Acinetobacter baumannii plsB – Glycerol-3-phosphate acyltransferase

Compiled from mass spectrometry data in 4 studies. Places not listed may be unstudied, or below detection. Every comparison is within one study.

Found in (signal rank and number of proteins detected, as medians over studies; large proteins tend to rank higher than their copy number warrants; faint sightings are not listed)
  cultured cells [rank 400 of 1800 (3 studies, 280 to 810)]

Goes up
  cultured Acinetobacter baumannii multi-drug resistant environmental strain AB472 cells grown in LB broth; lyophilized vs flash-frozen cell pellets before bead-beating: 8.1-fold (n=5)

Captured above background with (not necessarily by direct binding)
  Acinetobacter baumannii ATCC 17978 cultures, streptavidin pull-downs after photoaffinity labelling; 1x MIC photoaffinity probe with UV vs DMSO control without probe: 2.9-fold (n=4)